# Arabidopsis thaliana Cytochrome b561, DM13 and DOMON domain-containing protein At5g54830 (At5g54830) [Q9FFU6]

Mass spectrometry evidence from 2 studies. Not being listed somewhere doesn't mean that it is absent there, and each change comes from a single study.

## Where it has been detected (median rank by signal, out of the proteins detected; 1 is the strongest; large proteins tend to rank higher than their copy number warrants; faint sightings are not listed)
* whole plant	rank 4900 of 10000 (1 study)

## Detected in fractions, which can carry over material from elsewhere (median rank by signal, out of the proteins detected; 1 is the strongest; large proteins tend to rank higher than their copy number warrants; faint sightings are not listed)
* seed, monosomes	rank 1900 of 6300 (1 study)

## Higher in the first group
* Cvi-0 vs Col-0, imbibed seeds, monosomal fraction [seeds of Arabidopsis thaliana accession Cvi-0 vs seeds of Arabidopsis thaliana accession Col-0]: 2-fold (n=3)